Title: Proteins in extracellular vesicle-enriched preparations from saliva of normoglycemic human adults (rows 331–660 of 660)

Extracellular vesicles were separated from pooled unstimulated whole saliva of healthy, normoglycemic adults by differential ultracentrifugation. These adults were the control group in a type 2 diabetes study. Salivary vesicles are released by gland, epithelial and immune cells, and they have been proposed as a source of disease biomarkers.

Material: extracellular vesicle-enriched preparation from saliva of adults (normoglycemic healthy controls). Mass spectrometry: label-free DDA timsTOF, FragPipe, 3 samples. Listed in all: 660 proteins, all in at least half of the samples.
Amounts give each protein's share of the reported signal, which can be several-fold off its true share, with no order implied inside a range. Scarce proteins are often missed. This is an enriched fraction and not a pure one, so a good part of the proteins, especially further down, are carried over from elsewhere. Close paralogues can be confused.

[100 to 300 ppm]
ADSS2; AHSG; AKR1A1; ANO1; ANO6; ANXA7; APOA2; APOD; ATP1A1; ATP2B2; ATP6V1A; BROX.
BST1; C7; CAPZA1; CBR1; CD44; CD53; CDA; CPE; CRABP2; CSTA; CYRIB; DNAJC3.
DSC2; DSTN; ERO1A; FLG2; FLNA; FN1; FUT6; GGT1; GLUL; GNAI3; GPRC5A; H2AC21.
HPX; HRNR; IFITM1; IGHV1-46; IGHV3-15; IGHV3-35; IGHV3-38; IGHV3-64; IGKV1-16; IGKV1-17; IGKV1-39; IL36A.
IST1; ITIH1; JUP; KPRP; KRAS; KRT77; LGALS7; LY6D; LYN; MCEMP1; MFGE8; MGAM2.
MGP; MIF; MVB12A; MYADM; NCCRP1; NCF1; PADI4; PFKL; PLOD1; PLS3; PON1; PROM2.
PSCA; PSMB10; RAB11B; RAB3D; RAB5C; RAB8A; RAP1B; RDX; RNASE3; RNH1; S100A16; S100P.
SLC13A2; SMPDL3B; SMR3B; SNAP23; SPINT2; STEAP4; STXBP2; TMPRSS11B; TPM3; TSPAN6; TUBA1C; VCL.
VPS37B; VPS4B.

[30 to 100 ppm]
AGR2; ALDOC; ALOX5; APEH; APRT; ARF4; ARF6; ARG1; ARPC5; ARRDC1; ATP1B1; ATP5F1A; ATP5F1B; ATP6AP2; ATP6V1B2; ATP6V1E1; ATP6V1G1; B4GALT1; BSG; C5AR1; CA1; CA2; CA4; CAB39; CALML3; CD47; CD82; CHMP1B.
CHMP2A; CHMP4B; CIB1; CNP; CST2; CYFIP2; DBI; DDT; DIAPH1; DSC1; EEF1G; EHD4; ENPP3; EPS8L2; FCER1G; FCGR3A; FGR; FKBP1A; FLOT1; FLOT2; FRK; GALNT12; GC; GNA11; GNA13; GNAQ; GNG12; GNG5.
GRB2; GRN; GYG1; GYS1; H2AZ1; HCK; HLA-A; HMGB2; HSP90AB1; HSP90B1; HSPA5; HSPA9; HYOU1; IDH1; IGHV1-24; IGHV1-3; IGHV2-26; IGHV2-70D; IGHV3-13; IGHV3-21; IGKV1D-13; IGKV6-21; IGLC7; IGLV1-44; IGLV2-8; IGLV4-69; IGLV5-45; KLK11.
KLK13; KNG1; KRT6A; KRT72; KRT78; LAMP1; LAMP2; LILRA6; LRRC26; LTB4R; LY6G6C; MAN1A1; MAN2C1; MDH1; MME; MUC5AC; MYO1C; MYO1D; MYO1F; NAGK; NAMPT; NCF4; NCKAP1L; NHERF2; NIBAN1; NME2; NOSTRIN; NUCB2.
PACSIN3; PADI2; PAM; PDCD10; PDIA3; PDZK1IP1; PEBP1; PEF1; PLP2; PLSCR1; PPIB; PPP2R1A; PRDX4; PRELP; PRKCD; PRNP; PRSS8; PSMB5; PSMB6; PSMB7; PSMC6; PTPN6; PTTG1IP; RAB14; RAB1A; RAB21; RAB27A; RAB2A.
RAB5B; RAB8B; RALA; RAP2B; RARRES1; RP2; RRAS2; S100A10; S100A14; S100A7; SAA4; SBSN; SCAMP2; SDCBP2; SERPINA3; SERPINB10; SFRP1; SLC15A2; SLC31A1; SLC3A2; SLC44A4; SLC4A1; SLC5A1; SLC6A14; SLK; SNX18; SOD3; SPN.
STK10; STK24; TALDO1; TAOK3; TGM1; THBS1; TIMP1; TLN1; TLR2; TMPRSS2; TTR; TTYH3; UBA1; UBE2V1; UGGT1; VAMP8; VASP; VPS28; VSIG10L; YES1; YWHAG; YWHAQ.

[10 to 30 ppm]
ADAM9; AMY2B; ANGPTL1; APBB1IP; ATP9A; CCDC88B; CHMP2B; DIP2B; DOCK2; EPCAM; FMOD; HNRNPF; IGHV5-10-1; IGLL1.
IGLV3-21; ITGAX; ITM2B; LASP1; MARCKSL1; NCSTN; NDRG2; OSTF1; PDGFC; PPM1L; RAB13; RAB18; RAB27B; RAB35.
RGS19; RRAS; SDF4; SYTL1; TGFBI; TNFSF13; TSPAN14; TUFM; TYROBP; UBE2D3; VPS4A; VTA1.

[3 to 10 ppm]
MARCKS; NANS.